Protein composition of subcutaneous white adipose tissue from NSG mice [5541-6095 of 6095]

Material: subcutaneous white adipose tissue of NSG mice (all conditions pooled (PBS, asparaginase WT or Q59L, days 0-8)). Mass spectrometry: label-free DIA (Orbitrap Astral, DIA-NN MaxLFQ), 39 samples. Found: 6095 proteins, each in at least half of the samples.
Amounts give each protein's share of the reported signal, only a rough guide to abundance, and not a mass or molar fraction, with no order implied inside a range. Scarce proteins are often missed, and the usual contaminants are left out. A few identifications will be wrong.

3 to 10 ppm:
2410002F23Rik (RIKEN cDNA 2410002F23 gene); Aatf (Protein AATF); Abcc9 (ATP-binding cassette sub-family C member 9); Abcd4 (Lysosomal cobalamin transporter ABCD4); Acp3 (Prostatic acid phosphatase); Adamtsl4 (ADAMTS-like protein 4); Adar (Double-stranded RNA-specific adenosine deaminase); Adck1 (AarF domain-containing protein kinase 1); Adcy4 (Adenylate cyclase type 4); Agap1 (Arf-GAP with GTPase, ANK repeat and PH domain-containing protein 1); Ago3 (Protein argonaute-3); Ahdc1 (Transcription factor Gibbin); Ahsa2 (Activator of 90 kDa heat shock protein ATPase homolog 2); Akt3 (RAC-gamma serine/threonine-protein kinase); Als2 (Alsin); Angel2 (Protein angel homolog 2); Ankmy2 (Ankyrin repeat and MYND domain-containing protein 2); Ankrd27 (Ankyrin repeat domain-containing protein 27); Ankrd29 (Ankyrin repeat domain 29).
Ankrd49 (Ankyrin repeat domain-containing protein 49); Ano1 (Anoctamin-1); Ap3s2 (AP-3 complex subunit sigma-2); Ap5b1 (AP-5 complex subunit beta-1); Apaf1 (Apoptotic protease-activating factor 1); Apba3 (Amyloid-beta A4 precursor protein-binding family A member 3); Apbb2 (Amyloid beta precursor protein binding family B member 2); Arg1 (Arginase-1); Arhgap23 (Rho GTPase-activating protein 23); Arhgap24 (Rho GTPase-activating protein 24); Arhgap9 (ArhGAP9); Arhgef18 (Rho guanine nucleotide exchange factor 18); Ark2n (Protein ARK2N); Arl10 (ADP-ribosylation factor-like protein 10); Arl6 (ADP-ribosylation factor-like protein 6); Armcx3 (Armadillo repeat-containing X-linked protein 3); Asah2 (Neutral ceramidase); Atg101 (Autophagy-related protein 101); Atg13 (Autophagy-related protein 13).
Atg2a (Autophagy-related protein 2 homolog A); Atg4b (Cysteine protease ATG4B); Atl1 (Atlastin-1); Atp2c1 (Calcium-transporting ATPase type 2C member 1); Atxn1l (Ataxin-1-like); Aven (Cell death regulator Aven); B4gat1 (Beta-1,4-glucuronyltransferase 1); Bag4 (BAG family molecular chaperone regulator 4); Bcar3 (Breast cancer anti-estrogen resistance protein 3 homolog); Becn1 (Beclin-1); Birc2 (Baculoviral IAP repeat-containing protein 2); Bms1 (BMS1 homolog, ribosome assembly protein (Yeast)); Brap (BRCA1-associated protein); Brd8 (Bromodomain-containing protein 8); Btaf1 (B-TFIID TATA-box binding protein associated factor 1); C9orf72 (Guanine nucleotide exchange factor C9orf72 homolog); Cables1 (CDK5 and ABL1 enzyme substrate 1); Cactin (Splicing factor Cactin); Camk1d (Calcium/calmodulin-dependent protein kinase type 1D).
Camkk2 (Calcium/calmodulin-dependent protein kinase kinase 2); Castor2 (Cytosolic arginine sensor for mTORC1 subunit 2); Cbfb (Core-binding factor subunit beta); Cbll1 (E3 ubiquitin-protein ligase Hakai); Ccnd1 (G1/S-specific cyclin-D1); Ccser2 (Serine-rich coiled-coil domain-containing protein 2); Cd63 (CD63 antigen); Cdk12 (Cyclin-dependent kinase 12); Cdk14 (Cyclin-dependent kinase 14); Cdk7 (Cyclin-dependent kinase 7); Cdkn1c (Cyclin-dependent kinase inhibitor 1C); Cend1 (Cell cycle exit and neuronal differentiation protein 1); Cfap418 (Cilia- and flagella-associated protein 418); Cgref1 (Cell growth regulator with EF hand domain protein 1); Chit1 (Chitotriosidase-1); Chml (Rab proteins geranylgeranyltransferase component A 2); Chrdl1 (Chordin-like protein 1); Chuk (Inhibitor of nuclear factor kappa-B kinase subunit alpha); Ciz1 (CDKN1A interacting zinc finger protein 1).
Clcn7 (H(+)/Cl(-) exchange transporter 7); Cldn15 (Claudin-15); Clmp (CXADR-like membrane protein); Cmc2 (COX assembly mitochondrial protein 2 homolog); Cmtm4 (CKLF-like MARVEL transmembrane domain-containing protein 4); Cnnm2 (Metal transporter CNNM2); Cnot2 (CCR4-NOT transcription complex subunit 2); Cnot6l (CCR4-NOT transcription complex subunit 6-like); Cntf (Ciliary neurotrophic factor); Cops7b (COP9 signalosome complex subunit 7b); Cpxm2 (Inactive carboxypeptidase-like protein X2); Crppa (D-ribitol-5-phosphate cytidylyltransferase); Csnk1g1 (Casein kinase I isoform gamma-1); Ctdspl2 (CTD small phosphatase-like protein 2); Ctsc (Dipeptidyl peptidase 1); Ctu2 (Cytoplasmic tRNA 2-thiolation protein 2); Cwc22 (Pre-mRNA-splicing factor CWC22 homolog); Cwc27 (Spliceosome-associated protein CWC27 homolog); Cyp2b10 (Cytochrome P450 2B10).
Cyp2j9 (unspecific monooxygenase); Cyp2u1 (Cytochrome P450 2U1); Dagla (Diacylglycerol lipase-alpha); Dapk3 (Death-associated protein kinase 3); Dcaf1 (DDB1- and CUL4-associated factor 1); Dcaf13 (DDB1- and CUL4-associated factor 13); Dcun1d2 (DCN1-like protein 2); Ddhd1 (Phospholipase DDHD1); Ddx41 (Probable ATP-dependent RNA helicase DDX41); Ddx60 (DExD/H box helicase 60); Dennd3 (DENN domain-containing protein 3); Dgkd (Diacylglycerol kinase delta); Dhx37 (DEAH (Asp-Glu-Ala-His) box polypeptide 37); Dhx57 (Putative ATP-dependent RNA helicase DHX57); Diablo (Diablo IAP-binding mitochondrial protein); Dimt1 (Dimethyladenosine transferase); Dipk1a (Divergent protein kinase domain 1A); Dnajc30 (DnaJ homolog subfamily C member 30, mitochondrial); Dnase1l1 (Deoxyribonuclease-1-like 1).
Dock10 (Dedicator of cytokinesis protein 10); Dok1 (Docking protein 1); Dph2 (2-(3-amino-3-carboxypropyl)histidine synthase subunit 2); Drp2 (Dystrophin-related protein 2); Dstyk (Dual serine/threonine and tyrosine protein kinase); Dusp28 (Dual specificity phosphatase 28); Dvl1 (Segment polarity protein dishevelled homolog DVL-1); Dym (Dymeclin); Egflam (Pikachurin); Eif2d (Eukaryotic translation initiation factor 2D); Eif4e2 (Eukaryotic translation initiation factor 4E type 2); Eif4enif1 (Eukaryotic translation initiation factor 4E transporter); Elmo3 (Engulfment and cell motility protein 3); Eloa (Elongin-A); Emb (Embigin); Ep300 (Histone acetyltransferase p300); Eral1 (GTPase Era, mitochondrial); Ercc3 (General transcription and DNA repair factor IIH helicase/translocase subunit XPB); Erg28 (Ergosterol biosynthetic protein 28 homolog).
Ess2 (Splicing factor ESS-2 homolog); Exd2 (Exonuclease 3'-5' domain-containing protein 2); Exosc7 (Exosome complex exonuclease RRP42); Fads2 (Acyl-CoA 6-desaturase); Faim (Fas apoptotic inhibitory molecule 1); Fam171a1 (Family with sequence similarity 171, member A1); Fam171a2 (Protein FAM171A2); Fam76a (Protein FAM76A); Fam76b (Protein FAM76B); Fblim1 (Filamin-binding LIM protein 1); Fbxl22 (F-box and leucine-rich protein 22); Fbxl4 (F-box/LRR-repeat protein 4); Fbxo21 (F-box only protein 21); Fbxo38 (F-box only protein 38); Fbxo45 (F-box/SPRY domain-containing protein 1); Fdft1 (Squalene synthase); Fkbpl (FK506-binding protein-like); Flrt2 (Leucine-rich repeat transmembrane protein FLRT2); Flt1 (Vascular endothelial growth factor receptor 1).
Frmd4a (FERM domain-containing protein 4A); Ftsj3 (pre-rRNA 2'-O-ribose RNA methyltransferase FTSJ3); Fyttd1 (UAP56-interacting factor); Galnt16 (Polypeptide N-acetylgalactosaminyltransferase 16); Galnt4 (Polypeptide N-acetylgalactosaminyltransferase 4); Galnt7 (N-acetylgalactosaminyltransferase 7); Gap43 (Neuromodulin); Gatb (Glutamyl-tRNA(Gln) amidotransferase subunit B, mitochondrial); Gba2 (Non-lysosomal glucosylceramidase); Gca (Grancalcin); Gfod1 (Glucose-fructose oxidoreductase domain-containing protein 1); Gimap8 (GTPase IMAP family member 8); Glce (D-glucuronyl C5-epimerase); Gmeb2 (Glucocorticoid modulatory element-binding protein 2); Gosr2 (Golgi SNAP receptor complex member 2); Gpc6 (Glypican-6); Gpr180 (Integral membrane protein GPR180); Gpr89 (Golgi pH regulator); Grb14 (Growth factor receptor-bound protein 14).
Grtp1 (Growth hormone-regulated TBC protein 1); Gtf2h2 (General transcription factor IIH subunit 2); Gtf3c2 (General transcription factor 3C polypeptide 2); Habp4 (Intracellular hyaluronan-binding protein 4); Hapln3 (Hyaluronan and proteoglycan link protein 3); Heatr5a (HEAT repeat-containing protein 5A); Hmcn2 (Hemicentin-2); Ifi203 (Interferon-activable protein 203); Ifrd2 (Interferon-related developmental regulator 2); Ift27 (Intraflagellar transport protein 27 homolog); Ikbip (Inhibitor of nuclear factor kappa-B kinase-interacting protein); Ints10 (Integrator complex subunit 10); Ints11 (Integrator complex subunit 11); Ints12 (Integrator complex subunit 12); Ints4 (Integrator complex subunit 4); Ints5 (Integrator complex subunit 5); Ipo8 (Importin-8); Iqsec2 (IQ motif and SEC7 domain-containing protein 2); Irak1 (Interleukin-1 receptor-associated kinase 1).
Irgm2 (Immunity-related GTPase family M protein 2); Irs2 (Insulin receptor substrate 2); Itga4 (Integrin alpha-4); Itga8 (Integrin alpha-8); Itga9 (Integrin alpha-9); Kalrn (Kalirin); Kbtbd2 (Kelch repeat and BTB domain-containing protein 2); Khdrbs3 (KH domain-containing, RNA-binding, signal transduction-associated protein 3); Kif16b (Kinesin-like protein KIF16B); Kin (DNA/RNA-binding protein KIN17); Klf13 (Krueppel-like factor 13); Kpna1 (Importin subunit alpha-5); Leo1 (RNA polymerase-associated protein LEO1); Lep (Leptin); Lhpp (Phospholysine phosphohistidine inorganic pyrophosphate phosphatase); Limk1 (LIM domain kinase 1); Lratd2 (LRAT domain containing 1); Lrg1 (Leucine-rich HEV glycoprotein); Lrrk2 (Leucine-rich repeat serine/threonine-protein kinase 2).
Ltbp1 (Latent-transforming growth factor beta-binding protein 1); Lyrm2 (LYR motif-containing protein 2); Lyrm9 (LYR motif-containing protein 9); Lysmd1 (LysM and putative peptidoglycan-binding domain-containing protein 1); Lzts3 (Leucine zipper putative tumor suppressor 3); Mad2l1 (Mitotic spindle assembly checkpoint protein MAD2A); Magi1 (Membrane-associated guanylate kinase, WW and PDZ domain-containing protein 1); Man1c1 (alpha-1,2-Mannosidase); Map2 (Microtubule-associated protein 2); Map2k7 (Dual specificity mitogen-activated protein kinase kinase 7); Map3k6 (Mitogen-activated protein kinase kinase kinase 6); Map4k5 (Mitogen-activated protein kinase kinase kinase kinase 5); Mapkap1 (Target of rapamycin complex 2 subunit MAPKAP1); Marchf6 (E3 ubiquitin-protein ligase MARCHF6); Mark1 (Serine/threonine-protein kinase MARK1); Mbnl2 (Muscleblind-like protein 2); Mcm7 (DNA replication licensing factor MCM7); Meaf6 (Chromatin modification-related protein MEAF6); Med17 (Mediator of RNA polymerase II transcription subunit 17).
Med30 (Mediator of RNA polymerase II transcription subunit 30); Met (Hepatocyte growth factor receptor); Micall2 (MICAL-like protein 2); Micu1 (Calcium uptake protein 1, mitochondrial); Micu2 (Calcium uptake protein 2, mitochondrial); Mideas (Mitotic deacetylase associated SANT domain protein); Mlx (Max-like protein X); Mlxipl (Carbohydrate-responsive element-binding protein); Mon1a (Vacuolar fusion protein MON1 homolog A); Mpeg1 (Macrophage-expressed gene 1 protein); Mrpl34 (Large ribosomal subunit protein bL34m); Mrtfa (Myocardin-related transcription factor A); Mul1 (Mitochondrial ubiquitin ligase activator of NFKB 1); Mvb12a (Multivesicular body subunit 12A); Myct1 (Myc target protein 1); Naa30 (N-alpha-acetyltransferase 30); Naa80 (N-alpha-acetyltransferase 80); Nab2 (NGFI-A-binding protein 2); Napb (Beta-soluble NSF attachment protein).
Natd1 (Protein NATD1); Nbn (Nibrin); Nccrp1 (F-box only protein 50); Ncoa1 (Nuclear receptor coactivator 1); Ncoa2 (Nuclear receptor coactivator 2); Ndc1 (Nucleoporin NDC1); Nek3 (Serine/threonine-protein kinase Nek3); Nelfa (Negative elongation factor A); Nip7 (60S ribosome subunit biogenesis protein NIP7 homolog); Nkap (NF-kappa-B-activating protein); Nle1 (Notchless protein homolog 1); Noa1 (Nitric oxide-associated protein 1); Noc3l (Nucleolar complex protein 3 homolog); Nol9 (Polynucleotide 5'-hydroxyl-kinase NOL9); Nop16 (Nucleolar protein 16); Nop9 (Nucleolar protein 9); Nosip (Nitric oxide synthase-interacting protein); Notch1 (Neurogenic locus notch homolog protein 1); Nsd3 (Histone-lysine N-methyltransferase NSD3).
Nt5dc2 (5'-nucleotidase domain containing 2); Nt5dc3 (5'-nucleotidase domain-containing protein 3); Nudt18 (8-oxo-dGDP phosphatase NUDT18); Nup210 (Nuclear pore membrane glycoprotein 210); Nup42 (Nucleoporin NUP42); Osmr (Oncostatin-M-specific receptor subunit beta); P3h3 (Prolyl 3-hydroxylase 3); P3h4 (Endoplasmic reticulum protein SC65); Pacsin1 (Protein kinase C and casein kinase substrate in neurons protein 1); Pak4 (Serine/threonine-protein kinase PAK 4); Pan2 (PAN2-PAN3 deadenylation complex catalytic subunit Pan2); Pard3b (Partitioning defective 3 homolog B); Pcdh7 (Protocadherin 7); Pcdhb14 (Protocadherin beta-14); Pcf11 (Pre-mRNA cleavage complex 2 protein Pcf11); Pcid2 (PCI domain-containing protein 2); Pcnx3 (Pecanex-like protein 3); Pctp (Phosphatidylcholine transfer protein); Pdcd11 (Protein RRP5 homolog).
Pde5a (cGMP-specific 3',5'-cyclic phosphodiesterase); Pex10 (Peroxisome biogenesis factor 10); Pfdn4 (Prefoldin subunit 4); Pgpep1 (Pyroglutamyl-peptidase 1); Phactr2 (Phosphatase and actin regulator); Phax (Phosphorylated adapter RNA export protein); Phf14 (PHD finger protein 14); Phip (PH-interacting protein); Pigg (Phosphatidylinositol glycan anchor biosynthesis, class G); Pitpnm2 (Membrane-associated phosphatidylinositol transfer protein 2); Plcl2 (Inactive phospholipase C-like protein 2); Plcxd3 (PI-PLC X domain-containing protein 3); Pld1 (Phospholipase D1); Plekha5 (Pleckstrin homology domain containing, family A member 5); Plekhh3 (Pleckstrin homology domain-containing family H member 3); Pmp2 (Myelin P2 protein); Pnpla7 (Patatin-like phospholipase domain-containing protein 7); Poglut2 (Protein O-glucosyltransferase 2); Pola1 (DNA polymerase alpha catalytic subunit).
Pold1 (DNA polymerase delta catalytic subunit); Pold3 (DNA polymerase delta subunit 3); Polr1a (DNA-directed RNA polymerase I subunit RPA1); Polr2j (DNA-directed RNA polymerase II subunit RPB11); Pomgnt1 (Protein O-linked-mannose beta-1,2-N-acetylglucosaminyltransferase 1); Pou2f1 (POU domain, class 2, transcription factor 1); Ppcdc (Phosphopantothenoylcysteine decarboxylase); Ppm1l (Protein phosphatase 1L); Ppp2r5c (Serine/threonine-protein phosphatase 2A 56 kDa regulatory subunit gamma isoform); Ppp2r5e (Serine/threonine-protein phosphatase 2A 56 kDa regulatory subunit epsilon isoform); Prkci (Protein kinase C iota type); Prkd1 (Serine/threonine-protein kinase D1); Prmt9 (Protein arginine N-methyltransferase 9); Prorp (Mitochondrial ribonuclease P catalytic subunit); Prrc2b (Protein PRRC2B); Ptcd2 (Pentatricopeptide repeat-containing protein 2, mitochondrial); Ptdss1 (Phosphatidylserine synthase 1); Ptdss2 (Phosphatidylserine synthase 2); Ptges3l (Putative protein PTGES3L).
Ptk7 (Inactive tyrosine-protein kinase 7); Ptprb (Receptor-type tyrosine-protein phosphatase beta); Ptprk (Receptor-type tyrosine-protein phosphatase kappa); Pus7l (Pseudouridylate synthase PUS7L); Pycard (Apoptosis-associated speck-like protein containing a CARD); Q3UE31 (Uncharacterized protein KIAA0930 homolog); Qsox2 (Sulfhydryl oxidase 2); Qtrt1 (Queuine tRNA-ribosyltransferase catalytic subunit 1); Rab11fip1 (Rab11 family-interacting protein 1); Rab27a (Ras-related protein Rab-27A); Rab28 (Ras-related protein Rab-28); Rab30 (Ras-related protein Rab-30); Rab6b (Ras-related protein Rab-6B); Radil (Ras-associating and dilute domain-containing protein); Rasa2 (Ras GTPase-activating protein 2); Rasgrp2 (RAS guanyl-releasing protein 2); Rassf8 (Ras association domain-containing protein 8); Rb1cc1 (RB1-inducible coiled-coil protein 1); Rbfa (Putative ribosome-binding factor A, mitochondrial).
Rbm19 (Probable RNA-binding protein 19); Rbm28 (RNA-binding protein 28); Rbm33 (RNA-binding protein 33); Rere (Arginine-glutamic acid dipeptide repeats protein); Rexo4 (RNA exonuclease 4); Rfc4 (Replication factor C subunit 4); Rfc5 (Replication factor C subunit 5); Rgl1 (Ral guanine nucleotide dissociation stimulator-like 1); Rgl3 (Ral guanine nucleotide dissociation stimulator-like 3); Rictor (Rapamycin-insensitive companion of mTOR); Riox2 (Ribosomal oxygenase 2); Ripk3 (Receptor-interacting serine/threonine-protein kinase 3); Rnase2b (Ribonuclease 2B); Rnf113a2 (Ring finger protein 113A2); Rnf170 (E3 ubiquitin-protein ligase RNF170); Rogdi (Protein rogdi homolog); Rpap1 (RNA polymerase II-associated protein 1); Rpf2 (Ribosome production factor 2 homolog); Rpl22l1 (Ribosomal protein eL22-like 1).
Rpl7l1 (Large ribosomal subunit protein uL30-like 1); Rps6kc1 (Ribosomal protein S6 kinase delta-1); Rrad (GTP-binding protein RAD); Rrm2 (Ribonucleoside-diphosphate reductase subunit M2); Rrp1 (Ribosomal RNA processing protein 1 homolog A); Rrp12 (RRP12-like protein); Sap18 (Histone deacetylase complex subunit SAP18); Scaf8 (SR-related and CTD-associated factor 8); Scai (Protein SCAI); Scg2 (Secretogranin-2); Sec14l4 (SEC14-like protein 4); Sec61a2 (Protein transport protein Sec61 subunit alpha isoform 2); Secisbp2l (Selenocysteine insertion sequence-binding protein 2-like); Sergef (Secretion-regulating guanine nucleotide exchange factor); Serinc1 (Serine incorporator 1); Serpinb5 (Serpin B5); Sestd1 (SEC14 domain and spectrin repeat-containing protein 1); Setd1a (Histone-lysine N-methyltransferase SETD1A); Sgtb (Small glutamine-rich tetratricopeptide repeat-containing protein beta).
Sh2d3c (SH2 domain-containing protein 3C); Sh3bp2 (SH3 domain-binding protein 2); Sh3bp5l (SH3 domain-binding protein 5-like); Sharpin (Sharpin); Shroom4 (Protein Shroom4); Sipa1l1 (Signal-induced proliferation-associated 1-like protein 1); Sirt1 (NAD-dependent protein deacetylase sirtuin-1); Slc25a15 (Mitochondrial ornithine transporter 1); Slc25a23 (Mitochondrial adenyl nucleotide antiporter SLC25A23); Slc35a1 (CMP-sialic acid transporter); Slc37a2 (Glucose-6-phosphate exchanger SLC37A2); Slc37a4 (Solute carrier family 37 (Glucose-6-phosphate transporter), member 4); Slc38a7 (Sodium-coupled neutral amino acid transporter 7); Slc67a1 (Solute carrier family 22 member 18); Slx9 (Ribosome biogenesis protein SLX9 homolog); Smad5 (Mothers against decapentaplegic homolog 5); Smarcc1 (SWI/SNF complex subunit SMARCC1); Smc2 (Structural maintenance of chromosomes protein 2); Snx13 (Sorting nexin-13).
Snx14 (Sorting nexin-14); Snx33 (Sorting nexin-33); Spin1 (Spindlin-1); Spry4 (Protein sprouty homolog 4); Spryd7 (SPRY domain-containing protein 7); Sqle (Squalene monooxygenase); Srbd1 (S1 RNA-binding domain-containing protein 1); Srcap (Snf2-related CREBBP activator protein); Ssbp1 (Single-stranded DNA-binding protein, mitochondrial); Ssna1 (Microtubule nucleation factor SSNA1); Stambpl1 (AMSH-like protease); Stard3nl (STARD3 N-terminal-like protein); Steep1 (STING ER exit protein); Stk16 (Serine/threonine-protein kinase 16); Stn1 (CST complex subunit STN1); Surf6 (Surfeit locus protein 6); Syf2 (Pre-mRNA-splicing factor SYF2); Taf11 (Transcription initiation factor TFIID subunit 11); Taf4 (TATA-box binding protein associated factor 4).
Taf6 (Transcription initiation factor TFIID subunit 6); Taf9b (Transcription initiation factor TFIID subunit 9B); Tamalin (General receptor for phosphoinositides 1-associated scaffold protein); Tank (TRAF family member-associated NF-kappa-B activator); Tatdn3 (Putative deoxyribonuclease TATDN3); Tbck (TBC domain-containing protein kinase-like protein); TCAIM (T-cell activation inhibitor, mitochondrial); Tcp11l2 (T-complex protein 11-like protein 2); Terf2ip (Telomeric repeat-binding factor 2-interacting protein 1); Tgs1 (Trimethylguanosine synthase); Thada (tRNA (32-2'-O)-methyltransferase regulator THADA); Thap11 (THAP domain-containing protein 11); Them6 (Protein THEM6); Thnsl1 (Threonine synthase-like 1); Tjap1 (Tight junction-associated protein 1); Tlr7 (Toll-like receptor 7); Tmem106b (Transmembrane protein 106B); Tmem119 (Transmembrane protein 119); Tmem126b (Complex I assembly factor TMEM126B, mitochondrial).
Tmem129 (E3 ubiquitin-protein ligase TM129); Tmem168 (Transmembrane protein 168); Tmem176b (Transmembrane protein 176B); Tmem192 (Transmembrane protein 192); Tmem38b (Trimeric intracellular cation channel type B); Tmem59 (Transmembrane protein 59); Tmem63b (Mechanosensitive cation channel TMEM63B); Tmem87a (Transmembrane protein 87A); Tmppe (Transmembrane protein with metallophosphoesterase domain); Tomm40l (Mitochondrial import receptor subunit TOM40B); Tor4a (Torsin-4A); Tox4 (TOX high mobility group box family member 4); Trim33 (E3 ubiquitin-protein ligase TRIM33); Trio (Triple functional domain protein); Trip4 (Activating signal cointegrator 1); Trmt1l (tRNA (guanine(27)-N(2))-dimethyltransferase); Trpm7 (Transient receptor potential cation channel subfamily M member 7); Trpv4 (Transient receptor potential cation channel subfamily V member 4); Tsen54 (tRNA-splicing endonuclease subunit Sen54).
Tsfm (Elongation factor Ts, mitochondrial); Ttc28 (Tetratricopeptide repeat protein 28); Ttc7a (Tetratricopeptide repeat protein 7A); Ttc9c (Tetratricopeptide repeat protein 9C); Tulp3 (Tubby-related protein 3); Tyk2 (Non-receptor tyrosine-protein kinase TYK2); Ube3b (Ubiquitin-protein ligase E3B); Ubr3 (E3 ubiquitin-protein ligase UBR3); Ubr7 (Putative E3 ubiquitin-protein ligase UBR7); Uggt2 (UDP-glucose:glycoprotein glucosyltransferase 1); Unk (RING finger protein unkempt homolog); Usp16 (Ubiquitin carboxyl-terminal hydrolase 16); Usp40 (Ubiquitin carboxyl-terminal hydrolase 40); Utp14a (U3 small nucleolar RNA-associated protein 14 homolog A); Utp15 (U3 small nucleolar RNA-associated protein 15 homolog); Utp6 (U3 small nucleolar RNA-associated protein 6 homolog); Uvrag (UV radiation resistance-associated protein); Uxt (Protein UXT); Vangl1 (Vang-like protein 1).
Vasn (Vasorin); Vegfa (Vascular endothelial growth factor A, long form); Vipas39 (Spermatogenesis-defective protein 39 homolog); Virma (Protein virilizer homolog); Vps37a (Vacuolar protein sorting-associated protein 37A); Vrk2 (Serine/threonine-protein kinase VRK2); Vsig4 (V-set and immunoglobulin domain containing 4); Wac (WW domain-containing adapter protein with coiled-coil); Wapl (Wings apart-like protein homolog); Wdr3 (WD repeat-containing protein 3); Wdr5 (WD repeat-containing protein 5); Wdr54 (WD repeat-containing protein 54); Wdr59 (GATOR2 complex protein WDR59); Wdr75 (WD repeat-containing protein 75); Wtip (Wilms tumor protein 1-interacting protein); Xpc (DNA repair protein complementing XP-C cells homolog); Xpnpep2 (Xaa-Pro aminopeptidase 2); Xrcc4 (DNA repair protein XRCC4); Xxylt1 (Xyloside xylosyltransferase 1).
Yju2 (Splicing factor YJU2); Ythdc1 (YTH domain-containing protein 1); Zeb1 (Zinc finger E-box-binding homeobox 1); Zer1 (Protein zer-1 homolog); Zfp36l1 (mRNA decay activator protein ZFP36L1); Zfp512b; Znhit2 (Zinc finger HIT domain-containing protein 2).

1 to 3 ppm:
Akap11 (A kinase anchor protein 11); Angptl3 (Angiopoietin-related protein 3); Atxn1 (Ataxin-1); Btbd9 (BTB/POZ domain-containing protein 9); Card9 (Caspase recruitment domain-containing protein 9); Cep131 (Centrosomal protein of 131 kDa); Ddx56 (Probable ATP-dependent RNA helicase DDX56); Def6 (Differentially expressed in FDCP 6); Dennd1b (DENN domain-containing protein 1B); Entr1 (Endosome-associated-trafficking regulator 1).
Epha2 (Ephrin type-A receptor 2); Fastkd2 (FAST kinase domain-containing protein 2, mitochondrial); Fbxl8 (F-box/LRR-repeat protein 8); Fkbp8 (Peptidyl-prolyl cis-trans isomerase FKBP8); Gemin6 (Gem-associated protein 6); Hpgd (15-hydroxyprostaglandin dehydrogenase [NAD(+)]); Ints6 (Integrator complex subunit 6); Jpt1 (Jupiter microtubule associated homolog 1); Maco1 (Macoilin); Maged2 (Melanoma-associated antigen D1).
Mapre3 (Microtubule-associated protein RP/EB family member 3); Med6 (Mediator of RNA polymerase II transcription subunit 6); N4bp1 (NEDD4-binding protein 1); Nde1 (Nuclear distribution protein nudE homolog 1); Nfrkb (Nuclear factor related to kappa-B-binding protein); Npr2 (Atrial natriuretic peptide receptor 2); Nvl (Nuclear valosin-containing protein-like); Osbpl5 (Oxysterol-binding protein-related protein 5); Phrf1 (PHD and RING finger domain-containing protein 1); Pik3r2 (Phosphatidylinositol 3-kinase regulatory subunit beta).
Pold4 (DNA polymerase delta subunit 4); Ppp1r13b (Apoptosis-stimulating of p53 protein 1); Ppp4r3b (Serine/threonine-protein phosphatase 4 regulatory subunit 3B); Prepl (Prolyl endopeptidase-like); Ptbp2 (Polypyrimidine tract-binding protein 2); Ptcd1 (Pentatricopeptide repeat-containing protein 1, mitochondrial); Q9CWU4 (UPF0690 protein C1orf52 homolog); Rapgef6 (Rap guanine nucleotide exchange factor (GEF) 6); Riox1 (Ribosomal oxygenase 1); Samd4a (Protein Smaug homolog 1).
Scamp2 (Secretory carrier-associated membrane protein 2); Setdb1 (Histone-lysine N-methyltransferase SETDB1); Smarcd1 (SWI/SNF-related matrix-associated actin-dependent regulator of chromatin subfamily D member 1); Smg9 (Nonsense-mediated mRNA decay factor SMG9); Stk11 (Serine/threonine-protein kinase STK11); Taok2 (Serine/threonine-protein kinase TAO2); Tmem209 (Transmembrane protein 209); Tram1 (Translocating chain-associated membrane protein 1); Trappc6a (Trafficking protein particle complex subunit 6A); Ttc32 (Tetratricopeptide repeat protein 32).
Utp18 (U3 small nucleolar RNA-associated protein 18 homolog); Wdr89 (WD repeat-containing protein 89); Yeats4 (YEATS domain-containing protein 4); Znf592 (Zinc finger protein 592).